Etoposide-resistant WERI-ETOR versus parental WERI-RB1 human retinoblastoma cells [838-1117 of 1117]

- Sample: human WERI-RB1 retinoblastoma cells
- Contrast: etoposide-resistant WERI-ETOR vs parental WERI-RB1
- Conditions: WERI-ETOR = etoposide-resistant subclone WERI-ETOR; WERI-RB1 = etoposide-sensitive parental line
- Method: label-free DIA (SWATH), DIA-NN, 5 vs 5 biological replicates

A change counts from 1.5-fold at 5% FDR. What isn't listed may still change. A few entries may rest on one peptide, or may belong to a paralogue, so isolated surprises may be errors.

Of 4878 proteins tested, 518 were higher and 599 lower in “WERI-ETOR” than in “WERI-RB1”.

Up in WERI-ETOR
- EIPR1 – EARP and GARP complex-interacting protein 1  1.6×
- COG3 – Conserved oligomeric Golgi complex subunit 3  1.6×
- VASP – Vasodilator-stimulated phosphoprotein  1.6×
- GHITM – Growth hormone-inducible transmembrane protein  1.6×
- ADAM10 – Disintegrin and metalloproteinase domain-containing protein 10  1.6×
- EHD3/EHD4 – EH domain-containing protein 3  1.6×
- CORO7 – Coronin-7  1.6×
- HSCB – Iron-sulfur cluster co-chaperone protein HscB  1.6×
- MOCS2 – Molybdopterin synthase sulfur carrier subunit  1.6×
- ZNRD2 – Protein ZNRD2  1.6×
- RTN3 – Reticulon-3  1.6×
- SCLY – Selenocysteine lyase  1.6×
- PAM16 – Mitochondrial import inner membrane translocase subunit TIM16  1.6×
- VPS13C – Intermembrane lipid transfer protein VPS13C  1.6×
- KEAP1 – Kelch-like ECH-associated protein 1  1.6×
- GPX1 – Glutathione peroxidase 1  1.6×
- GRWD1 – Glutamate-rich WD repeat-containing protein 1  1.6×
- OSTF1 – Osteoclast-stimulating factor 1  1.6×
- SDHB – Succinate dehydrogenase [ubiquinone] iron-sulfur subunit, mitochondrial  1.6×
- FKBP2 – Peptidyl-prolyl cis-trans isomerase FKBP2  1.6×
- HSD17B7 – 3-keto-steroid reductase/17-beta-hydroxysteroid dehydrogenase 7  1.6×
- PWP1 – Periodic tryptophan protein 1 homolog  1.6×
- FUNDC2 – FUN14 domain-containing protein 2  1.6×
- FAF2 – FAS-associated factor 2  1.6×
- BSCL2 – Seipin  1.6×
- SCARB2 – Lysosome membrane protein 2  1.6×
- PTGES3 – Prostaglandin E synthase 3  1.6×
- TARBP2 – RISC-loading complex subunit TARBP2  1.6×
- PARD6G/PARD6A/PARD6B – Partitioning defective 6 homolog gamma  1.6×
- FKBP4 – Peptidyl-prolyl cis-trans isomerase FKBP4  1.6×
- P4HTM – Transmembrane prolyl 4-hydroxylase  1.6×
- ENAH – Protein enabled homolog  1.6×
- AKR7A2 – Aflatoxin B1 aldehyde reductase member 2  1.6×
- LSS – Lanosterol synthase  1.6×
- CHCHD6 – MICOS complex subunit MIC25  1.6×
- PDCD2L – Programmed cell death protein 2-like  1.6×
- AAMP – Angio-associated migratory cell protein  1.6×
- TYMS – Thymidylate synthase  1.6×
- ERGIC1 – Endoplasmic reticulum-Golgi intermediate compartment protein 1  1.6×
- PRMT5 – Protein arginine N-methyltransferase 5  1.6×
- CLIP1 – CAP-Gly domain-containing linker protein 1  1.6×
- NANS – N-acetylneuraminate-9-phosphate synthase  1.6×
- HINT3 – Adenosine 5'-monophosphoramidase HINT3  1.6×
- PCBD1 – Pterin-4-alpha-carbinolamine dehydratase  1.6×
- ERP29 – Endoplasmic reticulum resident protein 29  1.5×
- SNX9 – Sorting nexin-9  1.5×
- NPC1 – NPC intracellular cholesterol transporter 1  1.5×
- WRAP53 – Telomerase Cajal body protein 1  1.5×
- COMTD1 – Catechol O-methyltransferase domain-containing protein 1  1.5×
- MSTO1 – Protein misato homolog 1  1.5×
- SEC61A1 – Protein transport protein Sec61 subunit alpha isoform 1  1.5×
- NLE1 – Notchless protein homolog 1  1.5×
- HAX1 – HCLS1-associated protein X-1  1.5×
- ELP1 – Elongator complex protein 1  1.5×
- PIGS – GPI-anchor transamidase component PIGS  1.5×
- RPS6KA3 – Ribosomal protein S6 kinase alpha-3  1.5×
- PEF1 – Peflin  1.5×
- TBC1D23 – TBC1 domain family member 23  1.5×
- PBDC1 – Protein PBDC1  1.5×
- TNFAIP8 – Tumor necrosis factor alpha-induced protein 8  1.5×
- PSMF1 – Proteasome inhibitor PI31 subunit  1.5×
- VPS35 – Vacuolar protein sorting-associated protein 35  1.5×
- EIF3J – Eukaryotic translation initiation factor 3 subunit J  1.5×
- WDR55 – WD repeat-containing protein 55  1.5×
- AKAP12 – A-kinase anchor protein 12  1.5×
- GGA3 – ADP-ribosylation factor-binding protein GGA3  1.5×
- PABPC4 – Polyadenylate-binding protein 4  1.5×
- UXT – Protein UXT  1.5×
- MRPS25 – Small ribosomal subunit protein mS25  1.5×
- GNAI3 – Guanine nucleotide-binding protein G(i) subunit alpha-3  1.5×
- APMAP – Adipocyte plasma membrane-associated protein  1.5×
- ERAP1 – Endoplasmic reticulum aminopeptidase 1  1.5×
- FLAD1 – FAD synthase  1.5×
- NFU1 – NFU1 iron-sulfur cluster scaffold homolog, mitochondrial  1.5×
- BOLA2 – BolA-like protein 2  1.5×
- DNAJC5 – DnaJ homolog subfamily C member 5  1.5×
- GCN1 – Stalled ribosome sensor GCN1  1.5×
- KARS1 – Lysine--tRNA ligase  1.5×
- HSPA5 – Endoplasmic reticulum chaperone BiP  1.5×
- P4HB – Protein disulfide-isomerase  1.5×
- PCMT1 – Protein-L-isoaspartate(D-aspartate) O-methyltransferase  1.5×
- SLC27A4 – Long-chain fatty acid transport protein 4  1.5×
- CCDC43 – Coiled-coil domain-containing protein 43  1.5×
- RPS6KB1 – Ribosomal protein S6 kinase beta-1  1.5×
- GRPEL1 – GrpE protein homolog 1, mitochondrial  1.5×
- BRCC3 – Lys-63-specific deubiquitinase BRCC36  1.5×
- SNX5 – Sorting nexin-5  1.5×
- CD59 – CD59 glycoprotein  1.5×
- TSNAX – Translin-associated protein X  1.5×
- PSMA4 – Proteasome subunit alpha type-4  1.5×
- SKIC2 – Superkiller complex protein 2  1.5×
- KLC4 – Kinesin light chain 4  1.5×
- ATP6AP2 – Renin receptor  1.5×
- DNAJC10 – DnaJ homolog subfamily C member 10  1.5×
- CSTF2 – Cleavage stimulation factor subunit 2  1.5×
- MINPP1 – Multiple inositol polyphosphate phosphatase 1  1.5×
- PVR – Poliovirus receptor  1.5×
- TARS1 – Threonine--tRNA ligase 1, cytoplasmic  1.5×

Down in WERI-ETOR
- LSM8 – U6 snRNA-associated Sm-like protein LSm8  1.7×
- GPD2 – Glycerol-3-phosphate dehydrogenase, mitochondrial  1.7×
- RCOR1 – REST corepressor 1  1.7×
- ME3 – NADP-dependent malic enzyme, mitochondrial  1.7×
- CCDC85C – Coiled-coil domain-containing protein 85C  1.7×
- SETD1A – Histone-lysine N-methyltransferase SETD1A  1.7×
- MRPL34 – Large ribosomal subunit protein bL34m  1.7×
- PBXIP1 – Pre-B-cell leukemia transcription factor-interacting protein 1  1.7×
- ELF2 – ETS-related transcription factor Elf-2  1.7×
- KLC2 – Kinesin light chain 2  1.7×
- ABHD10 – Palmitoyl-protein thioesterase ABHD10, mitochondrial  1.7×
- LMNB1 – Lamin-B1  1.7×
- RING1/RNF2 – E3 ubiquitin-protein ligase RING1  1.7×
- ATP5MK – ATP synthase F(0) complex subunit k, mitochondrial  1.7×
- SHD – SH2 domain-containing adapter protein D  1.7×
- SS18L1 – Calcium-responsive transactivator  1.7×
- TMEM30A – Cell cycle control protein 50A  1.7×
- TCF3 – Transcription factor E2-alpha  1.7×
- TCF20 – Transcription factor 20  1.7×
- SERPINB6 – Serpin B6  1.7×
- RTN1 – Reticulon-1  1.7×
- BRD3/BRD4 – Bromodomain-containing protein 3  1.7×
- WIZ – Protein Wiz  1.7×
- SCAMP4 – Secretory carrier-associated membrane protein 4  1.7×
- MTA1 – Metastasis-associated protein MTA1  1.7×
- POGZ – Pogo transposable element with ZNF domain  1.7×
- TPPP3 – Tubulin polymerization-promoting protein family member 3  1.7×
- TIPIN – TIMELESS-interacting protein  1.7×
- FDFT1 – Squalene synthase  1.7×
- SNAP25 – Synaptosomal-associated protein 25  1.7×
- SMARCAD1 – SWI/SNF-related matrix-associated actin-dependent regulator of chromatin subfamily A containing DEAD/H box 1  1.7×
- DIDO1 – Death-inducer obliterator 1  1.7×
- ZMYM4 – Zinc finger MYM-type protein 4  1.7×
- FKBP7 – Peptidyl-prolyl cis-trans isomerase FKBP7  1.7×
- USF1 – Upstream stimulatory factor 1  1.7×
- BZW2 – eIF5-mimic protein 1  1.7×
- DYNC1LI1 – Cytoplasmic dynein 1 light intermediate chain 1  1.7×
- MECP2 – Methyl-CpG-binding protein 2  1.7×
- CKAP2 – Cytoskeleton-associated protein 2  1.7×
- MAP4 – Microtubule-associated protein 4  1.7×
- RALA – Ras-related protein Ral-A  1.7×
- CAMSAP2 – Calmodulin-regulated spectrin-associated protein 2  1.7×
- ZMYND8 – MYND-type zinc finger-containing chromatin reader ZMYND8  1.7×
- RABL3 – Rab-like protein 3  1.7×
- TUBB4B/TUBB/TUBB4A – Tubulin beta-4B chain  1.7×
- ERI1 – 3'-5' exoribonuclease 1  1.7×
- CHD1 – Chromodomain-helicase-DNA-binding protein 1  1.7×
- SMC2 – Structural maintenance of chromosomes protein 2  1.7×
- NUP153 – Nuclear pore complex protein Nup153  1.7×
- CBX1/CBX3 – Chromobox protein homolog 1  1.7×
- SPC25 – Kinetochore protein Spc25  1.7×
- CAMSAP1 – Calmodulin-regulated spectrin-associated protein 1  1.7×
- AMER2 – APC membrane recruitment protein 2  1.7×
- CNTNAP1 – Contactin-associated protein 1  1.7×
- SARM1 – NAD(+) hydrolase SARM1  1.7×
- LSM14A – Protein LSM14 homolog A  1.7×
- TLE2/TLE1/TLE4/… – Transducin-like enhancer protein 2  1.7×
- NSD2 – Histone-lysine N-methyltransferase NSD2  1.7×
- UPF2 – Regulator of nonsense transcripts 2  1.7×
- SERPINB7 – Serpin B7  1.6×
- GATAD2B – Transcriptional repressor p66-beta  1.6×
- CARM1 – Histone-arginine methyltransferase CARM1  1.6×
- H1-10 – Histone H1.10  1.6×
- RDH11 – Retinol dehydrogenase 11  1.6×
- RFXAP – Regulatory factor X-associated protein  1.6×
- NDUFA9 – NADH dehydrogenase [ubiquinone] 1 alpha subcomplex subunit 9, mitochondrial  1.6×
- NDUFA7 – NADH dehydrogenase [ubiquinone] 1 alpha subcomplex subunit 7  1.6×
- BRD2/BRD3/BRD4 – Bromodomain-containing protein 2  1.6×
- ATG4B – Cysteine protease ATG4B  1.6×
- UBTF – Nucleolar transcription factor 1  1.6×
- TCF12 – Transcription factor 12  1.6×
- TIA1 – Cytotoxic granule associated RNA binding protein TIA1  1.6×
- CLASP2 – CLIP-associating protein 2  1.6×
- YTHDC1 – YTH domain-containing protein 1  1.6×
- SLC39A10 – Zinc transporter ZIP10  1.6×
- FSD1L – FSD1-like protein  1.6×
- LZTS1 – Leucine zipper putative tumor suppressor 1  1.6×
- SALL2 – Sal-like protein 2  1.6×
- NXN – Nucleoredoxin  1.6×
- NDUFB3 – NADH dehydrogenase [ubiquinone] 1 beta subcomplex subunit 3  1.6×
- ZNF638 – Zinc finger protein 638  1.6×
- FIP1L1 – Pre-mRNA 3'-end-processing factor FIP1  1.6×
- LIG1 – DNA ligase 1  1.6×
- CENPH – Centromere protein H  1.6×
- SPIN1 – Spindlin-1  1.6×
- SYNE2 – Nesprin-2  1.6×
- CHD4 – Chromodomain-helicase-DNA-binding protein 4  1.6×
- RCOR2 – REST corepressor 2  1.6×
- KPNA2 – Importin subunit alpha-1  1.6×
- ZNF516 – Zinc finger protein 516  1.6×
- PRPF3 – U4/U6 small nuclear ribonucleoprotein Prp3  1.6×
- PRKDC – DNA-dependent protein kinase catalytic subunit  1.6×
- COX6C – Cytochrome c oxidase subunit 6C  1.6×
- PREX1 – Phosphatidylinositol 3,4,5-trisphosphate-dependent Rac exchanger 1 protein  1.6×
- PANK4 – 4'-phosphopantetheine phosphatase  1.6×
- MYO6 – Unconventional myosin-VI  1.6×
- ZNRF2 – E3 ubiquitin-protein ligase ZNRF2  1.6×
- ATP2A1/ATP2A2 – Sarcoplasmic/endoplasmic reticulum calcium ATPase 1  1.6×
- CHAF1A – Chromatin assembly factor 1 subunit A  1.6×
- TMPO – Lamina-associated polypeptide 2, isoforms beta/gamma  1.6×
- HDAC2/HDAC1 – Histone deacetylase 2  1.6×
- STXBP1 – Syntaxin-binding protein 1  1.6×
- ANXA5 – Annexin A5  1.6×
- KYAT3 – Kynurenine--oxoglutarate transaminase 3  1.6×
- EML1 – Echinoderm microtubule-associated protein-like 1  1.6×
- SYNJ1 – Synaptojanin-1  1.6×
- ACYP1 – Acylphosphatase-1  1.6×
- RBM3 – RNA-binding protein 3  1.6×
- GIT1 – ARF GTPase-activating protein GIT1  1.6×
- RBPJ – Recombining binding protein suppressor of hairless  1.6×
- U2SURP – U2 snRNP-associated SURP motif-containing protein  1.6×
- KIF2A – Kinesin-like protein KIF2A  1.6×
- SON – Protein SON  1.6×
- ADK – Adenosine kinase  1.6×
- KDM1A – Lysine-specific histone demethylase 1A  1.6×
- TAGLN2 – Transgelin-2  1.6×
- SMC4 – Structural maintenance of chromosomes protein 4  1.6×
- MND1 – Meiotic nuclear division protein 1 homolog  1.6×
- ACOT7 – Cytosolic acyl coenzyme A thioester hydrolase  1.6×
- CDKN2AIP – CDKN2A-interacting protein  1.6×
- LYSMD1 – LysM and putative peptidoglycan-binding domain-containing protein 1  1.6×
- TRIR – Telomerase RNA component interacting RNase  1.6×
- HMBOX1 – Homeobox-containing protein 1  1.6×
- RERE – Arginine-glutamic acid dipeptide repeats protein  1.6×
- NDUFS4 – NADH dehydrogenase [ubiquinone] iron-sulfur protein 4, mitochondrial  1.6×
- TBC1D5 – TBC1 domain family member 5  1.6×
- RASA1 – Ras GTPase-activating protein 1  1.6×
- NDUFS5 – NADH dehydrogenase [ubiquinone] iron-sulfur protein 5  1.6×
- NCALD/HPCAL1/HPCA – Neurocalcin-delta  1.6×
- COX7A2 – Cytochrome c oxidase subunit 7A2, mitochondrial  1.6×
- KIF2C – Kinesin-like protein KIF2C  1.6×
- HSD17B8 – (3R)-3-hydroxyacyl-CoA dehydrogenase  1.6×
- HMGN1 – Non-histone chromosomal protein HMG-14  1.6×
- MT-CO2 – Cytochrome c oxidase subunit 2  1.6×
- KIF11 – Kinesin-like protein KIF11  1.6×
- DOCK7 – Dedicator of cytokinesis protein 7  1.6×
- LARP7 – La-related protein 7  1.6×
- OGFOD1 – Prolyl 3-hydroxylase OGFOD1  1.6×
- CYRIA/CYRIB – CYFIP-related Rac1 interactor A  1.6×
- NCAPD2 – Condensin complex subunit 1  1.6×
- CCDC91 – Coiled-coil domain-containing protein 91  1.6×
- ZNF512 – Zinc finger protein 512  1.6×
- NDUFA4 – Cytochrome c oxidase subunit NDUFA4  1.6×
- NT5C2 – Cytosolic purine 5'-nucleotidase  1.6×
- ZNF609 – Zinc finger protein 609  1.6×
- PDCD6IP – Programmed cell death 6-interacting protein  1.5×
- EIF2AK2 – Interferon-induced, double-stranded RNA-activated protein kinase  1.5×
- DOCK6/DOCK7 – Dedicator of cytokinesis protein 6  1.5×
- LANCL1 – Glutathione S-transferase LANCL1  1.5×
- PCCB – Propionyl-CoA carboxylase beta chain, mitochondrial  1.5×
- TBL1Y/TBL1XR1/TBL1X – F-box-like/WD repeat-containing protein TBL1Y  1.5×
- COX5B – Cytochrome c oxidase subunit 5B, mitochondrial  1.5×
- BAIAP2 – BAR/IMD domain-containing adapter protein 2  1.5×
- RFC3 – Replication factor C subunit 3  1.5×
- P4HA2 – Prolyl 4-hydroxylase subunit alpha-2  1.5×
- DNAJB4 – DnaJ homolog subfamily B member 4  1.5×
- SCAF4 – SR-related and CTD-associated factor 4  1.5×
- SYTL4 – Synaptotagmin-like protein 4  1.5×
- SAP18 – Histone deacetylase complex subunit SAP18  1.5×
- KIF22 – Kinesin-like protein KIF22  1.5×
- CTSB – Cathepsin B  1.5×
- CKB – Creatine kinase B-type  1.5×
- NCAM1 – Neural cell adhesion molecule 1  1.5×
- PBRM1 – Protein polybromo-1  1.5×
- GNB1 – Guanine nucleotide-binding protein G(I)/G(S)/G(T) subunit beta-1  1.5×
- EXOC6B – Exocyst complex component 6B  1.5×
- MXRA7 – Matrix-remodeling-associated protein 7  1.5×
- HNRNPA1 – Heterogeneous nuclear ribonucleoprotein A1  1.5×
- SUPT6H – Transcription elongation factor SPT6  1.5×
- SMARCA1 – SWI/SNF-related matrix-associated actin-dependent regulator of chromatin subfamily A member 1  1.5×
- SPTB/SPTBN1/SPTBN2 – Spectrin beta chain, erythrocytic  1.5×
- AKAP17A – A-kinase anchor protein 17A  1.5×
- CKAP4 – Cytoskeleton-associated protein 4  1.5×
- HNRNPM – Heterogeneous nuclear ribonucleoprotein M  1.5×
- SPTBN1 – Spectrin beta chain, non-erythrocytic 1  1.5×
- TBCA – Tubulin-specific chaperone A  1.5×
- NUP35 – Nucleoporin NUP35  1.5×
- GPRIN1 – G protein-regulated inducer of neurite outgrowth 1  1.5×
- ARRB2 – Beta-arrestin-2  1.5×
- SEPHS1 – Selenide, water dikinase 1  1.5×
- ZNF24 – Zinc finger protein 24  1.5×
- RSRC2 – Arginine/serine-rich coiled-coil protein 2  1.5×